# Mus musculus Itgb3 (Integrin beta-3) [O54890]

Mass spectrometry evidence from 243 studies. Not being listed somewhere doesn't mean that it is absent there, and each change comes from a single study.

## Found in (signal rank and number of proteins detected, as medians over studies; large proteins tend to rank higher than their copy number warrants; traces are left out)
* blood basophils; rank 210 of 3700 (1 study)
* bone marrow inflammatory monocytes; rank 300 of 6700 (1 study)
* lineage-negative bone marrow cells; rank 300 of 4000 (1 study)
* Ba/F3 cells; rank 480 of 5700 (1 study)
* liver sinusoidal endothelial cells; rank 780 of 6500 (1 study)
* thoracic aorta; rank 650 of 4400 (2 studies, 480 to 830)
* superior mesenteric artery; rank 500 of 2400 (1 study)
* osteoclasts; rank 610 of 3400 (1 study)
* femur; rank 920 of 6200 (1 study)
* spleen; rank 930 of 6300 (12 studies, middle half 760 to 1700)
* Th2 cells; rank 1000 of 7200 (2 studies, 610 to 1400)
* forearm bone; rank 1000 of 6400 (1 study)
* aorta; rank 710 of 2800 (6 studies, 610 to 1200)
* fibroblasts; rank 1200 of 7900 (1 study)
* dorsal root ganglion; rank 1200 of 7900 (3 studies, 1200 to 1400)
* lymph node T cells; rank 1200 of 7000 (1 study)
* jejunum; rank 1300 of 7600 (2 studies, 880 to 1700)
* calvaria; rank 1000 of 4600 (1 study)
* visceral adipose tissue; rank 1500 of 8700 (1 study)
* pelvis; rank 1300 of 6100 (1 study)
* bone marrow; rank 1200 of 4400 (4 studies, 1000 to 1300)
* CD4+ T cells; rank 1500 of 7100 (7 studies, 290 to 4300)
* subcutaneous adipose tissue; rank 1800 of 8700 (1 study)
* aortic root; rank 980 of 2400 (1 study)
* bEnd.3 cells; rank 1500 of 5300 (2 studies, 1300 to 1600)
* γδT17 cells; rank 1600 of 6100 (1 study)
* right atrium; rank 1600 of 5500 (2 studies, 940 to 2300)
* right ventricle; rank 1400 of 3600 (2 studies, 970 to 1800)
* splenic red pulp macrophages; rank 1900 of 6400 (1 study)
* left atrium; rank 1700 of 5500 (1 study)
* left ventricle; rank 1700 of 4900 (3 studies, 1400 to 3700)
* skin fibroblasts; rank 1800 of 5400 (1 study)
* stomach; rank 2300 of 7700 (3 studies, 2200 to 3400)
* colon (Mus musculus with Citrobacter rodentium); rank 1800 of 4700 (1 study)
* sciatic nerve; rank 2200 of 6700 (4 studies, 1900 to 2800)
* ovary; rank 2300 of 6900 (2 studies, 2100 to 2500)
* lung; rank 2100 of 5700 (18 studies, middle half 1500 to 2400)
* back skin dermis; rank 1200 of 1900 (1 study)
* muscle; rank 1700 of 3500 (1 study)
* C2C12 myotubes; rank 1700 of 3600 (1 study)
* cerebral microvessels; rank 1400 of 2300 (1 study)
* Neuro-2a cells; rank 2500 of 7200 (2 studies, 960 to 4000)
* naive CD4+ T cells; rank 1900 of 4200 (2 studies, 1700 to 2200)
* pancreatic cancer cells; rank 2500 of 7100 (1 study)
* bone marrow neutrophils; rank 1900 of 4000 (3 studies, 840 to 2200)
* ear dermis; rank 1300 of 2000 (1 study)
* Hoxb8-derived macrophages; rank 2000 of 4300 (1 study)
* preosteoclasts; rank 2300 of 5600 (1 study)
* brown adipose tissue; rank 2600 of 7000 (2 studies, 1600 to 3600)
* colon; rank 2200 of 4800 (7 studies, 1300 to 3400)
* B16 cells; rank 2400 of 5600 (1 study)
* intestine; rank 2800 of 7600 (3 studies, 1500 to 3400)
* testis; rank 3200 of 9600 (2 studies, 1000 to 5300)
* heart; rank 2200 of 4400 (12 studies, middle half 1100 to 2800)
* microglia; rank 2600 of 6300 (7 studies, 1900 to 4400)
* embryonic fibroblasts; rank 2700 of 6900 (9 studies, middle half 2100 to 4800)
* podocytes; rank 2800 of 7400 (1 study)
* circle of Willis; rank 2200 of 4000 (1 study)
* heart left ventricle; rank 2500 of 5100 (2 studies, 2300 to 2600)
* blood myeloid cells; rank 2700 of 6000 (1 study)
* full-grown oocytes; rank 2300 of 4200 (1 study)
* brain endothelial cells; rank 2000 of 3100 (1 study)
* lung tumor; rank 2700 of 5500 (1 study)
* tenocytes; rank 2900 of 6200 (1 study)
* liver-recruited macrophages; rank 2500 of 4600 (1 study)
* Hepa 1-6 cells; rank 3200 of 7800 (1 study)
* mini-oocytes; rank 2900 of 6000 (1 study)
* Th17 cells; rank 2900 of 6000 (1 study)
* heart infarct border zone; rank 2000 of 2900 (1 study)
* glomeruli; rank 3700 of 9700 (1 study)
* hematopoietic progenitor cells; rank 3100 of 6600 (1 study)
* pancreas; rank 3400 of 7900 (1 study)
* lung neutrophils; rank 2500 of 4200 (1 study)
* small intestine; rank 3200 of 6900 (1 study)
* epididymal white adipose tissue; rank 3000 of 5900 (2 studies, 2100 to 3900)
* glomerular endothelial cells; rank 2500 of 4000 (1 study)
* C2C12 cells; rank 3100 of 6100 (2 studies, 2400 to 3900)
* CD8+ T cells; rank 3400 of 7100 (4 studies, 2500 to 4900)
* cultured microglia; rank 3500 of 7000 (1 study)
* bone marrow-derived macrophages; rank 3800 of 8000 (2 studies, 3100 to 4500)
* liver; rank 3300 of 6000 (32 studies, middle half 2400 to 3800)
* lung fibroblasts; rank 3600 of 7100 (1 study)
* primary myoblasts; rank 2800 of 4100 (1 study)
* diaphragm; rank 3400 of 6100 (1 study)
* immortalized macrophages; rank 3100 of 4900 (1 study)
* cancer-associated fibroblasts; rank 3400 of 5500 (1 study)
* MEF cells; rank 3300 of 5100 (1 study)
* NIH-3T3 cells; rank 3600 of 5800 (2 studies, 2700 to 4400)
* iKras PDAC cells; rank 3500 of 5100 (1 study)
* large intestine; rank 4100 of 7300 (1 study)
* pericytes; rank 3500 of 5000 (1 study)
* AML12 cells; rank 3700 of 5800 (2 studies, 2800 to 4700)
* cytotoxic T cells; rank 4000 of 6800 (2 studies, 3900 to 4200)
* brain; rank 4800 of 9400 (3 studies, 2000 to 6300)
* kidney glomerulus; rank 4700 of 8800 (1 study)
* spinal cord macrophages; rank 4600 of 8400 (1 study)
* thymus; rank 4500 of 7900 (2 studies)
* blood progenitor cells; rank 4700 of 8300 (1 study)
* peritoneal macrophages; rank 4300 of 6800 (1 study)
* T cells; rank 4300 of 6800 (2 studies, 4200 to 4400)
* B16-F10 cells; rank 4700 of 7400 (1 study)
* mammary xenograft tumor (Homo sapiens with Mus musculus); rank 5000 of 8100 (1 study)

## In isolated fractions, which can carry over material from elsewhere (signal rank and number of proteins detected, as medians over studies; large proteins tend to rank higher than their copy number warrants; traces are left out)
* dermal microvascular endothelial cells, extracellular vesicles; rank 59 of 3300 (1 study)
* blood serum, extracellular vesicles (Mus musculus with Leishmania infantum); rank 19 of 280 (1 study)
* spleen, integral membranes; rank 94 of 2200 (1 study)
* cytotoxic T cells, extracellular vesicles; rank 79 of 1500 (1 study)
* lung, extracellular vesicles; rank 170 of 2600 (1 study)
* pancreatic cancer cells, cell surface; rank 88 of 590 (1 study)
* placenta, extracellular vesicles; rank 130 of 1200 (1 study)
* small intestinal epithelial cells, membranes; rank 320 of 6400 (1 study)
* T-cell blasts, T-cell immunological synaptosomes; rank 240 of 3300 (1 study)
* M1 myeloid leukemia cells, cell surface; rank 140 of 990 (1 study)
* blood plasma, extracellular vesicles; rank 170 of 1200 (2 studies, 39 to 310)
* T-cell blasts, exosomes; rank 280 of 3100 (1 study)
* embryonic fibroblasts, cell surface; rank 130 of 570 (1 study)
* pancreatic ductal adenocarcinoma cells, integrin adhesion complexes; rank 120 of 420 (1 study)
* lung, integral membranes; rank 260 of 2200 (1 study)
* HCA1 hepatocellular carcinoma cells, extracellular vesicles; rank 140 of 560 (1 study)
* C2C12 cells, extracellular vesicles; rank 140 of 540 (1 study)
* MC3T3-E1 cells, matrix vesicles; rank 320 of 1600 (1 study)
* urinary bladder, integral membranes; rank 350 of 1800 (1 study)
* blood serum, depleted of abundant proteins; rank 400 of 1700 (2 studies, 210 to 580)
* B16-F10 cells, extracellular vesicles; rank 440 of 1500 (1 study)
* lung, nuclear extract; rank 1000 of 7400 (1 study)
* bone marrow, membranes; rank 1200 of 8900 (1 study)
* heart, membranes; rank 1000 of 4900 (1 study)
* brain endothelial cells, extracellular vesicles; rank 1200 of 4900 (1 study)
* bone marrow neutrophils, neutrophil extracellular traps (Mus musculus with SFTS virus); rank 1200 of 4200 (1 study)
* small intestinal epithelial cells, cytosol; rank 1400 of 4900 (1 study)

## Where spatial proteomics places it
* plasma membrane; liver

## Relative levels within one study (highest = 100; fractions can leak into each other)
* lung 100, spleen 2
* liver 100, kidney 75, brain 50
* bone marrow 100, spleen 100, lung 62, stomach 32, down to brain 11
* dorsal root ganglion 100, sciatic nerve 64, paw skin 14, dorsal spinal cord 10
* fractions of 4T1 cells: small extracellular vesicles 100, 2800 g pellet 31, motile vesicles 31, large extracellular vesicles 25, down to blebbisomes 7

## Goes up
* primary B cells from mouse lymph nodes, activated in culture; rapamycin vs no rapamycin, both with anti-IgM + anti-CD40 + IL-4: 3.5× (n=3)
* primary B cells from mouse lymph nodes; MYCi361 vs untreated, both activated: 1.6× (n=3)
* primary B cells from mouse lymph nodes; activated vs naive: quantified only in Activated control (n=3)
* splenic CD23+ B cells from mice, purified and stimulated in vitro; TLR9 ligand added vs none, in wild-type B cells stimulated with anti-IgM and anti-CD40: 5× (n=4)
* splenic CD23+ B cells from mice, purified and stimulated in vitro; TLR9 ligand added vs none, in Rock1 knockout B cells stimulated with anti-IgM and anti-CD40: 3.4× (n=4)
* cytoplasmic fraction of bone marrow cells from INR leukemic mice co-cultured with bone marrow endothelial cells; Compound 27 Elovl1 inhibitor (5 days) vs vehicle: 1.5× (n=3)
* membrane fraction of bone marrow cells from INR leukemic mice co-cultured with bone marrow endothelial cells; Compound 27 Elovl1 inhibitor (7 days) vs vehicle: 1.7× (n=3)
* mouse C2C12 myoblast cells; Psme3 siRNA vs control luciferase siRNA: 1.9× (n=2)
* mouse CD8 T cells activated and expanded in culture for 8 days; Dot1l knockout vs wild type: 1.7× (n=4)
* distal colon of mice; treated vs untreated: 1.5× (n=8)
* mouse embryonic fibroblasts and early iPSC colonies during reprogramming with Yamanaka factors; CYLD-deficient vs wild-type, day 3 of reprogramming: 1.7× (n=3)
* mouse EPP2 pancreatic cancer cells with doxycycline-induced Cas9; Elp3 knockout vs control, both with 50 nM rapamycin: 2.8× (n=5)
* liver of C57BL/6N-background mice; Apc/Smad4 intestinal cancer cachexia vs wild-type littermates, males: 1.7× (n=2)
* liver of adult male CD2F1 mice; C26 tumour-bearing cachexia vs PBS control, both vehicle-treated: 2× (n=4)
* cell-surface proteins captured from mouse M1 myeloid leukemia cells; MARCH1 overexpression vs control vector: 1.5× (n=5)
* oocytes isolated from mouse ovaries; postnatal day 15 vs day 10: 2.4× (n=6)
* right ventricle of mice; Pkp2 conditional knockout vs control: 1.4× (n=5)
* spleen of C57BL/6J mice; 4 weeks vs 1 week of age: 1.6× (n=10)
* murine T cells; hypoxia vs normoxia, wild type: 2.8× (n=4)

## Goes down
* aorta of Ldlr-deficient mice; high-fat diet vs regular chow diet, 6 months: 1.9× (n=4)
* whole aorta of Srf-floxed mice treated with tamoxifen; smooth muscle Srf knockout vs Cre-negative control: 1.7× (n=6)
* blood plasma of haptoglobin-knockout mice; 5 days after Trypanosoma brucei brucei infection vs before infection, in haptoglobin-knockout mice: quantified only in Hp-/-, uninfected (n=4)
* FACS-sorted blood progenitor cells from mice; GATA-2 -77 enhancer mutant vs wild type: 2.3× (n=3)
* CD8+ T cells from wild-type mice; CD3/CD28 stimulation for 48 h vs not stimulated, Foxk1 knockout: 3.2× (n=4)
* mouse embryonic fibroblasts and early iPSC colonies during reprogramming with Yamanaka factors; day 3 vs day 0 of reprogramming, wild-type: 2.1× (n=3)
* mouse embryonic fibroblasts and early iPSC colonies during reprogramming with Yamanaka factors; day 3 vs day 0 of reprogramming, CYLD-deficient: 1.9× (n=3)
* heart tissue of mice; heterozygous Chchd10 mutant knock-in vs wild type: 1.4× (n=4)
* immortalized mouse macrophages with CRISPR MARCKS knockout; LPS (24 h) vs untreated, in MARCKS knockout cells: 7.7× (n=3)
* intestinal epithelial cells isolated from the colon of mice; wild-type Citrobacter rodentium infection vs uninfected: 2.2× (n=2)
* extracellular vesicles from J774 mouse macrophage cultures; Coxiella burnetii infection vs uninfected: 2.1×
* Slc33a1 knockout KPK mouse lung cancer cells; Slc33a1 knockout with empty vector vs Slc33a1 cDNA add-back: 1.5× (n=3)
* Lin-negative leukemia stem cells sorted from spleens of leukemic mice; Slc6a6 (TauT) knockout vs wild type: 7.4× (n=5)
* liver of C57BL/6J mice; 4 weeks vs 1 week of age: 1.8× (n=10)
* livers of adult female mice after 24 h fasting; hepatocyte Tsc1 knockout vs wild type: 1.5× (n=4)
* livers of adult female mice after 24 h fasting; hepatocyte Tsc1 knockout with RagA GTP vs wild type: 2× (n=4)
* lung tissue of mice; bleomycin-induced fibrosis at day 28 vs healthy day 0: 1.7× (n=4)
* lung of adult C57BL/6J mice; bleomycin (21 days) vs PBS, in wild type: 1.3× (n=3)
* mouse embryonic fibroblast (MEF) cells; osmotic stress (sucrose 450 mosm/L, 24 h) vs control medium, both Bpgm knockdown: 2× (n=5)
* primary hepatocytes isolated from liver of adult male C57BL/6NTac mice and 2D-cultured vs liver of adult male C57BL/6NTac mice; 24 h 2D culture of primary hepatocytes vs whole liver: quantified only in Liver (n=8)
* sciatic nerve of C57BL/6J mice; 14-week-old vs 4-week-old females: 1.5× (n=3)
* back skin of adult mice; imiquimod with vehicle gel vs vehicle gel only: 1.5× (n=6)
* superior mesenteric artery of 14-week-old mice; smooth muscle-specific LRP1 knockout vs wild type: 2× (n=4)

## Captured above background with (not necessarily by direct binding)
* streptavidin pull-downs of V5-FZD4-BioID from mouse bEnd.3 brain endothelial cells vs streptavidin pull-downs of GFP-BioID from mouse bEnd.3 brain endothelial cells; FZD4-BioID pull-down vs GFP-BioID pull-down: 6.3× (n=2)
* streptavidin pull-downs of biotin-tagged proteins from OT-1 CD8+ T cells on DNA tension probe surfaces presenting pMHC N4; lock-HRP conjugate vs unlinked lock and HRP mixture, on pMHC N4 probes: 5.5× (n=3)

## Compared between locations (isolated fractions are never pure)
* extracellular vesicles from mouse 4T1 breast cancer cells; MoVes vs small EVs: 2.8× lower (n=3)
* Mus musculus; distal vs proximal colon epithelium: 3.5× higher (n=4)
* Mus musculus; dorsal spinal cord vs dorsal root ganglia: 9.8× lower (n=6)
* Mus musculus; kidney vs brain: 1.5× higher (n=2)
* Mus musculus; liver vs brain: 2× higher (n=2)
* Mus musculus nuclear extract; lung vs liver, ZT7: 31× higher (n=3)
* Mus musculus nuclear extract; lung vs liver, ZT10: 24× higher (n=3)
* Mus musculus; mesangial cells vs endothelial cells: quantified only in endothelial (n=5)
* Mus musculus; pDC vs cDC2: 1.6× lower (n=4)
* Mus musculus; podocytes vs endothelial cells: quantified only in endothelial (n=5)
* Mus musculus T-cell blasts; TIS vs parental cell lysate: 99× higher (n=3)
* Mus musculus T-cell blasts; exosomes vs parental cell lysate: 110× higher (n=3)
* Mus musculus; thymus vs spleen: quantified only in spleen (n=3)